Title: Ptpn21, Tyrosine-protein phosphatase non-receptor type 21 in Mus musculus

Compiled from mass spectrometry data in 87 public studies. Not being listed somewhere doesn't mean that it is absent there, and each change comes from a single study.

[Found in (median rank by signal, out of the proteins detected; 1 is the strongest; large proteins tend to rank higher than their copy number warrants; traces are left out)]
- glomeruli; #1600 of 9700 (1 study)
- nucleus pulposus; #1500 of 4300 (1 study)
- late 2-cell embryo; #1900 of 5200 (2 studies, 1800 to 2000)
- ML-1 cells; #2300 of 7000 (1 study)
- late 1-cell embryo; #2000 of 5200 (2 studies, 1700 to 2300)
- MII oocytes; #2000 of 5200 (2 studies, 1700 to 2300)
- thoracic aorta; #2800 of 7900 (1 study)
- glomerulus; #2500 of 6300 (3 studies, 2500 to 3800)
- podocytes; #2400 of 5500 (2 studies, 1500 to 3400)
- B16-F10 cells; #2800 of 7400 (1 study)
- kidney glomerulus; #3200 of 8800 (1 study)
- spleen; #3200 of 8300 (2 studies, 3000 to 3400)
- MH22a cells; #2800 of 6300 (1 study)
- hepatocytes; #3300 of 7700 (2 studies, 2700 to 3900)
- soleus muscle; #2700 of 4800 (1 study)
- embryonic stem cells; #3100 of 5900 (2 studies, 3000 to 3300)
- muscle stem cells; #3400 of 6900 (1 study)
- diaphragm; #3300 of 6100 (1 study)
- spinal cord neural stem cells; #3100 of 5400 (1 study)
- embryonic fibroblasts; #3700 of 6800 (12 studies, middle half 3100 to 4200)
- retina; #3900 of 7300 (3 studies, 3600 to 5300)
- iKras PDAC cells; #3300 of 5100 (1 study)
- calvarial osteoblasts; #3300 of 4800 (1 study)
- testis; #4300 of 8300 (2 studies, 3100 to 5400)
- pancreatic cancer cells; #4000 of 7100 (1 study)
- kidney; #4100 of 7500 (2 studies, 2000 to 6200)
- mIMCD3 cells; #3500 of 5400 (1 study)
- NIH-3T3 cells; #4000 of 6800 (3 studies, 1200 to 4400)
- fibroblasts; #4300 of 7900 (1 study)
- lung adenocarcinoma cells; #3700 of 5500 (1 study)
- C2C12 cells; #4200 of 7200 (1 study)
- lung; #4500 of 7300 (6 studies, 2200 to 4900)
- pelvis; #4200 of 6100 (1 study)
- kidney tubules; #4400 of 6600 (1 study)
- brain endothelial cells; #4700 of 7200 (1 study)
- liver; #4700 of 7000 (7 studies, 2500 to 6500)
- pancreas; #4800 of 7400 (2 studies, 4600 to 5100)
- hepatoma cells; #5400 of 8600 (1 study)

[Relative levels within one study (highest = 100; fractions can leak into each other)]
- MII oocytes 100, late 1-cell embryo 100, late 2-cell embryo 99, 4-cell embryo 81, down to blastocyst 43

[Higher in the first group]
- day 3 vs day 0 of reprogramming, CYLD-deficient — mouse embryonic fibroblasts and early iPSC colonies during reprogramming with Yamanaka factors — 2-fold (n=3)
- CMTR1 conditional knockout (Emx1-Cre) vs wild type — hippocampus of 10-week-old male mice — 1.4-fold (n=4)
- hepatocyte Atg7 knockout with p62 S351A vs control — cytoplasmic fraction of livers from 3-month-old C57BL/6 mice — 3.9-fold
- early pachytene vs zygotene spermatocytes — sorted male germ cells from mouse testis — quantified only in Early pachytene (n=3)

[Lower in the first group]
- NMDA-induced chemical LTD vs untreated — primary cortical neurons cultured from E16.5 C57BL/6 mouse embryos — 1.5-fold (n=4)
- 450 mOsm/l medium vs 350 mOsm/l control, both at 37 °C — quiescent primary lung fibroblasts from mice, grown to confluence in culture — 1.3-fold (n=2)
- Ndufs4 knockout vs non-targeting control — allograft tumors of mouse melanoma cells grown in C57BL/6 mice — 1.5-fold (n=4)
- Pkp2 conditional knockout vs control — right ventricle of mice — 2-fold (n=5)
- 4 weeks vs 1 week of age — spleen of C57BL/6J mice — 7.4-fold (n=10)

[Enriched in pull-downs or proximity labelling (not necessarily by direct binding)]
- FLNc d18-21 pull-down vs FLNc d1-3 pull-down — pull-downs with recombinant human FLNc domains from lysates of differentiated mouse C2 myotubes — quantified only in FLNc d18-21 bait (n=5)
- BirA*-LPP proximity labelling vs BirA* alone — streptavidin pull-downs of biotinylated proteins from mouse im-PSC-C2 pancreatic fibroblasts — quantified only in LPP bait (n=3)
- PROX1 pull-down vs control IgG — anti-PROX1 and control IgG chromatin pull-downs from crosslinked nuclear extracts of liver of adult C57BL/6N mice — quantified only in PROX1 (n=4)
- 3XFLAG-YAP pull-down vs 3XFLAG-Ruby pull-down — anti-FLAG pull-downs from conditionally immortalized mouse podocytes (hsMPs) expressing 3XFLAG-tagged protein — quantified only in YAP bait (n=5)

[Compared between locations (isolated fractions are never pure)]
- MoVes vs large EVs — extracellular vesicles from mouse 4T1 breast cancer cells — 2.1-fold lower (n=3)
- nucleus vs whole cell input — mouse neural stem cells — 1.7-fold higher (n=4)

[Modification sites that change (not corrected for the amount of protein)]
- S377 phosphorylation (Q62136): 72 h of epiblast-like cell induction vs untreated — mouse embryonic stem cells (E14TG2a) differentiated towards epiblast-like cells — 2.3-fold higher (n=4)
- S577 phosphorylation (Q62136): JAK2 V617F vs wild-type JAK2, both untreated — mouse Ba/F3 pro-B cells expressing JAK2 — 2.6-fold lower (n=4)
- S577 phosphorylation (Q62136): 4OHT induction of cRAF-ErT2 (2 h) vs non-induced, both with DMSO — Erk1-knockout, Erk2-null mouse embryonic stem cells expressing analogue-sensitive Erk2 Q103A and inducible cRAF-ErT2 — 1.5-fold lower (n=3)
- S577 phosphorylation (Q62136): day 3 vs day 1 after plating, Erk1 R84H — mouse NIH3T3 cell clones stably expressing human Erk1 — 11-fold lower (n=3)
- S577 phosphorylation (Q62136): BVD-523 vs no inhibitor, wild-type Erk1, day 3 — mouse NIH3T3 cell clones stably expressing human Erk1 — 6.5-fold lower (n=3)
- S577 phosphorylation (Q62136): BVD-523 vs no inhibitor, Erk1 R84S, day 3 — mouse NIH3T3 cell clones stably expressing human Erk1 — 4-fold lower (n=3)
- S616 phosphorylation (Q62136): long-acting glucagon analogue vs vehicle, chow diet — liver of mice — 1.7-fold higher (n=4)
- S637 phosphorylation (Q62136): chronic insulin vs untreated, both insulin-stimulated — mouse 3T3-L1 adipocytes differentiated in culture — 1.7-fold lower (n=4)
- S637 phosphorylation (Q62136): dexamethasone vs untreated, both unstimulated — mouse 3T3-L1 adipocytes differentiated in culture — 1.6-fold lower (n=4)
- S637 phosphorylation (Q62136): 32 °C vs 37 °C, both in 350 mOsm/l medium — quiescent primary lung fibroblasts from mice, grown to confluence in culture — 1.4-fold higher (n=2)
- S637 phosphorylation (Q62136): compound 258 (2 h) vs vehicle (2 h) — muscle bundles of mice — 2-fold higher (n=5)
- S637 phosphorylation (Q62136): day 3 vs day 1 after plating, Erk1 R84H — mouse NIH3T3 cell clones stably expressing human Erk1 — 4.8-fold lower (n=3)
- S637 phosphorylation (Q62136): BVD-523 vs no inhibitor, wild-type Erk1, day 3 — mouse NIH3T3 cell clones stably expressing human Erk1 — 2.8-fold lower (n=3)
- S637 phosphorylation (Q62136): BVD-523 vs no inhibitor, Erk1 R84S, day 3 — mouse NIH3T3 cell clones stably expressing human Erk1 — 6.2-fold lower (n=3)
- S658 phosphorylation (Q62136): EPO vs untreated, wild-type JAK2 — mouse Ba/F3 pro-B cells expressing JAK2 — quantified only in WT untreated (n=4)
- S658 phosphorylation (Q62136): HBSS starvation (1 h) vs fed DMEM, in ULK1-re-expressing cells — ULK1/ULK2 double knockout mouse embryonic fibroblasts — 3.4-fold lower (n=5)
- S658 phosphorylation (Q62136): 4OHT induction of cRAF-ErT2 (2 h) vs non-induced, both with DMSO — Erk1-knockout, Erk2-null mouse embryonic stem cells expressing analogue-sensitive Erk2 Q103A and inducible cRAF-ErT2 — 2.3-fold higher (n=3)
- S658 phosphorylation (Q62136): Fgfr2 lacking exon 18 overexpression vs GFP — mouse NMuMG mammary epithelial cells stably expressing the indicated construct — 2.5-fold higher (n=4)
- S658 phosphorylation (Q62136): Fgfr2 lacking exon 18 vs full-length Fgfr2 — mouse NMuMG mammary epithelial cells stably expressing the indicated construct — 2.8-fold higher (n=4)
- S658 phosphorylation (Q62136): Fgfr2 lacking exon 18 fused to Bicc1 vs full-length Fgfr2 fused to Bicc1 — mouse NMuMG mammary epithelial cells stably expressing the indicated construct — 1.7-fold higher (n=3)
- S673 phosphorylation (Q62136): JAK2 V617F vs wild-type JAK2, both untreated — mouse Ba/F3 pro-B cells expressing JAK2 — 3-fold lower (n=4)
- S673 phosphorylation (Q62136): EPO vs untreated, wild-type JAK2 — mouse Ba/F3 pro-B cells expressing JAK2 — 2-fold lower (n=4)
- S673 phosphorylation (Q62136): ruxolitinib and EPO vs EPO alone, wild-type JAK2 — mouse Ba/F3 pro-B cells expressing JAK2 — 2.1-fold higher (n=4)
- S673 phosphorylation (Q62136): 1-NM-PP1 vs DMSO pretreatment, both with 4OHT induction — Erk1-knockout, Erk2-null mouse embryonic stem cells expressing analogue-sensitive Erk2 Q103A and inducible cRAF-ErT2 — 1.9-fold higher (n=3)
- S673 phosphorylation (Q62136): BVD-523 vs no inhibitor, wild-type Erk1, day 3 — mouse NIH3T3 cell clones stably expressing human Erk1 — 5-fold lower (n=3)
- S673 phosphorylation (Q62136): Fgfr2 lacking exon 18 vs full-length Fgfr2 — mouse NMuMG mammary epithelial cells stably expressing the indicated construct — 1.9-fold lower (n=4)
- S676 phosphorylation (Q62136): JAK2 V617F vs wild-type JAK2, both untreated — mouse Ba/F3 pro-B cells expressing JAK2 — 2-fold lower (n=4)
- S676 phosphorylation (Q62136): EPO vs untreated, wild-type JAK2 — mouse Ba/F3 pro-B cells expressing JAK2 — 2.4-fold lower (n=4)
- S676 phosphorylation (Q62136): ruxolitinib and EPO vs EPO alone, wild-type JAK2 — mouse Ba/F3 pro-B cells expressing JAK2 — 2-fold higher (n=4)
- S676 phosphorylation (Q62136): Ybx1 shRNA knockdown vs non-targeting shRNA — mouse Ba/F3 pro-B cells expressing JAK2 V617F — 1.7-fold higher (n=4)
- S679 phosphorylation (Q62136): JAK2 V617F vs wild-type JAK2, both untreated — mouse Ba/F3 pro-B cells expressing JAK2 — 3-fold lower (n=4)
- S679 phosphorylation (Q62136): EPO vs untreated, wild-type JAK2 — mouse Ba/F3 pro-B cells expressing JAK2 — 2-fold lower (n=4)
- S679 phosphorylation (Q62136): ruxolitinib and EPO vs EPO alone, wild-type JAK2 — mouse Ba/F3 pro-B cells expressing JAK2 — 2.1-fold higher (n=4)
- S679 phosphorylation (Q62136): Ybx1 shRNA knockdown vs non-targeting shRNA — mouse Ba/F3 pro-B cells expressing JAK2 V617F — 2.2-fold higher (n=4)
- S679 phosphorylation (Q62136): 450 mOsm/l medium vs 350 mOsm/l control, both at 37 °C — quiescent primary lung fibroblasts from mice, grown to confluence in culture — 1.5-fold lower (n=2)
- S777 phosphorylation (Q62136): chronic insulin vs untreated, both insulin-stimulated — mouse 3T3-L1 adipocytes differentiated in culture — 2.1-fold lower (n=4)
- S777 phosphorylation (Q62136): dexamethasone vs untreated, both insulin-stimulated — mouse 3T3-L1 adipocytes differentiated in culture — 2.6-fold lower (n=4)
- S777 phosphorylation (Q62136): dexamethasone vs untreated, both unstimulated — mouse 3T3-L1 adipocytes differentiated in culture — 2.8-fold lower (n=4)
- S799 phosphorylation (Q62136): day 3 vs day 1 after plating, Erk1 R84H — mouse NIH3T3 cell clones stably expressing human Erk1 — 4.7-fold lower (n=3)
- S799 phosphorylation (Q62136): BVD-523 vs no inhibitor, wild-type Erk1, day 3 — mouse NIH3T3 cell clones stably expressing human Erk1 — 6.7-fold lower (n=3)
- S799 phosphorylation (Q62136): BVD-523 vs no inhibitor, Erk1 R84S, day 3 — mouse NIH3T3 cell clones stably expressing human Erk1 — 3.3-fold lower (n=3)
- S822 phosphorylation (Q62136): 450 mOsm/l medium vs 350 mOsm/l control, both at 37 °C — quiescent primary lung fibroblasts from mice, grown to confluence in culture — 2.1-fold lower (n=2)
- S822 phosphorylation (Q62136): day 3 vs day 1 after plating, Erk1 R84H — mouse NIH3T3 cell clones stably expressing human Erk1 — 13-fold lower (n=3)
- S822 phosphorylation (Q62136): Fgfr2 lacking exon 18 fused to Bicc1 vs full-length Fgfr2 fused to Bicc1 — mouse NMuMG mammary epithelial cells stably expressing the indicated construct — 1.8-fold lower (n=3)
- T578 phosphorylation (Q62136): 72 h of epiblast-like cell induction vs untreated — mouse embryonic stem cells (E14TG2a) differentiated towards epiblast-like cells — 3.2-fold higher (n=4)